# Small molecules in fasting serum of male race walkers before exercise (positive-mode LC-MS)

Serum was drawn in the morning, after an overnight fast, from male student race walkers before a race-walking session. Metabolites were extracted with methanol and measured by untargeted reversed-phase LC-MS in positive ionisation mode, which favours amino acids, carnitines, lysophospholipids and other nitrogen-containing compounds.

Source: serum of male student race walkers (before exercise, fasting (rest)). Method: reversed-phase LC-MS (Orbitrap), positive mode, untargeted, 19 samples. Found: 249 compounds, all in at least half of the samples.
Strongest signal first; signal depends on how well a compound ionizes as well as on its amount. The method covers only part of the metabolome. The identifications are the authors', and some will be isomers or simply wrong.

1. LPC 16:0
2. Isoleucine
3. Leucine
4. Phenylalanine
5. LPC 18:2
6. Betaine
7. Tryptophan
8. Carnitine
9. Tyrosine
10. LPC 18:1
11. Uric acid
12. LPC 18:0
13. Proline
14. Acetylcarnitine
15. LPC 20:4
16. Choline
17. Creatinine
18. Creatine
19. Methionine
20. LPE 18:2
21. CAR 8:1
22. CAR 3:0
23. 2-Piperidinone
24. LPC 20:3
25. LPE 20:4
26. LPC 22:6
27. CAR 10:1
28. LPC 16:1
29. CAR 4:0
30. Bilirubin
31. Pipecolic acid
32. CAR 10:0
33. N-Acetylglutamine
34. Proline betaine
35. Methionine sulfoxide
36. N1-Methyl-2-pyridone-5-carboxamide
37. 4-Trimethylammoniobutanoic acid
38. Arginine
39. Pyroglutamic acid
40. Theophylline
41. Histidine
42. Caffeine
43. Kynurenine
44. Hypoxanthine
45. LPE 22:6
46. Phenylacetylglutamine
47. CAR 18:2
48. LPC P-16:0
49. Tryptophan betaine
50. LPE 16:0
51. LPC 14:0
52. CAR 8:0
53. Glutamine
54. LPE 18:1
55. LPC O-16:0
56. Glycerophosphocholine
57. CAR 18:1
58. CAR 16:0
59. Pyroglutamine
60. N-(3-Acetamidopropyl)pyrrolidin-2-one
61. S1P
62. LPE 18:0
63. LPC 17:0
64. LPC 18:3
65. Lysine
66. Octadecanamide
67. Glutamic acid
68. gamma-Glutamylleucine
69. Indoleacetic acid
70. LPC P-18:0
71. LPC 20:5
72. CAR 12:0
73. Palmitamide
74. CAR 5:0
75. CAR 14:1
76. Biliverdin
77. Theobromine
78. Cortisol
79. LPC 22:5
80. Taurine
81. Indolelactic acid
82. CAR 14:2
83. Pro-Hyp
84. 2-Aminobutyric acid
85. LPE P-16:0
86. Oleamide
87. Urea
88. Threonine
89. LPC 20:2
90. N6,N6,N6-Trimethyllysine
91. Uracil
92. CAR 11:0
93. CAR 12:1
94. gamma-Glutamylthreonine
95. CAR 9:0
96. CAR 6:0
97. CAR 13:0
98. Nicotinamide
99. 1-Pyrroline-5-carboxylic acid
100. LPE P-18:0
101. Hippuric acid
102. Aspartic acid
103. 1-Methylhistidine
104. CAR 14:0
105. 2-Aminooctanoic acid
106. gamma-Glutamylvaline
107. CAR 16:1
108. LPC 22:4
109. Methylimidazoleacetic acid
110. LPE 22:5
111. Indole-3-propionic acid
112. Urocanic acid
113. Homostachydrine
114. Xanthine
115. Citrulline
116. 7-Methylguanine
117. LPC 17:1
118. LPC 20:1
119. Asparagine
120. gamma-Glutamylphenylalanine
121. Linoleamide
122. LPE P-18:1
123. 1-Methyladenosine
124. LPE 20:3
125. Pyroglutamylglycine
126. Pantothenic acid
127. Serotonin
128. CAR 18:0
129. CAR 5:1
130. Trigonelline
131. LPC 15:0
132. N-Acetylornithine
133. Sphinganine 1-phosphate
134. gamma-Glutamyltyrosine
135. Homoarginine
136. Isobutyrylglycine
137. 1-Methylinosine
138. Kynurenic acid
139. Trimethylamine N-oxide
140. CAR 5:0;O
141. Dihydrothymine
142. Ornithine
143. LPC P-18:1
144. CAR 16:2
145. Indole-3-carboxaldehyde
146. N1-Acetylspermidine or N8-Acetylspermidine
147. Sphingosine
148. Phe-Trp
149. gamma-Glutamylisoleucine
150. 2-Aminonicotinic acid
151. 2-Aminoheptanoic acid
152. Thyroxine
153. Glycerophosphoethanolamine
154. 5'-Methylthioadenosine
155. Asp-Ile
156. LPC P-16:1
157. gamma-Glutamylalanine
158. gamma-Glutamylmethionine
159. 3-Methoxytyrosine
160. S-Methylmethionine
161. 4-Acetamidobutanoic acid
162. Serine
163. N6-Acetyllysine
164. Palmitoylethanolamide
165. 1-Methylnicotinamide
166. CMPF
167. CAR 18:3
168. CAR 4:0;DC
169. Uridine or Pseudouridine
170. N6-Methyllysine
171. N2,N2-Dimethylguanosine
172. Cystine
173. N-alpha-Acetylarginine
174. Sphinganine
175. Spermidine
176. CAR 20:2
177. Aspartyl-Leucine
178. 2-Amino-5-methylhexanoic acid
179. CAR 6:1
180. Val-Leu
181. CAR 6:0;DC
182. Leu-Phe
183. Porphobilinogen
184. LPC P-15:0
185. 4-Pyridoxic acid
186. Isoleucyl-Glycine
187. CAR 20:1
188. Stearoylethanolamide
189. Phe-Phe
190. CAR 20:3
191. Tryptamine
192. Linoleoyl ethanolamide
193. Hydroxytrimethyllysine
194. Pantothenol
195. Ile-Val
196. N2-Methylguanine
197. CAR 6:0;O2
198. Leucyl-Leucine
199. N6-Methyladenosine
200. Hematoporphyrin
201. 3-Amino-2-piperidone
202. CAR 20:0
203. Asp-Phe
204. 1-Methylguanosine
205. Isoleucyl-Phenylalanine
206. Quinolinic acid
207. CAR 4:1
208. N-Acetyltryptophan
209. Gly-Leu
210. Phe-Gly
211. S-Methylcysteine
212. N-Acetylphenylalanine
213. Ser-Leu
214. Phe-Ile
215. Ile-Ile
216. Spermine
217. Leucyl-Glycine
218. N-Acetylglutamic acid
219. Ile-Pro
220. Phenylacetylglycine
221. Gly-Glu
222. Cotinine
223. 5-Hydroxyindoleacetic acid
224. Dopamine quinone
225. Methyl indole-3-acetate
226. Glycyl-Phenylalanine
227. Phenylalanyl-glutamic acid
228. N-Acetylasparagine
229. 2-Methylguanosine
230. N-Acetylcadaverine
231. Phytosphingosine
232. Cytosine
233. CAR 5:0;O2
234. Leu-Pro
235. N-Acetyltyrosine
236. 2-Oxoarginine
237. Hydroxycotinine
238. N-Acetylleucine
239. N-Acetylputrescine
240. Glu-Leu
241. N-Acetylisoleucine
242. Biotin
243. Ser-Phe
244. 7,8-Dihydrobiopterin [found in 17 of 19]
245. Glu-Phe
246. LPC 19:0
247. Adenosine [found in 17 of 19]
248. His-Trp
249. Phe-Ser

Lysophosphatidylcholines, branched-chain and aromatic amino acids, betaine and carnitine have the largest signals, as expected for human serum. The list also holds dietary and exogenous compounds such as caffeine, theophylline and the nicotine metabolites cotinine and hydroxycotinine, which reflect individual intake. Peak areas depend on how well each compound ionises, so ranks are not concentrations.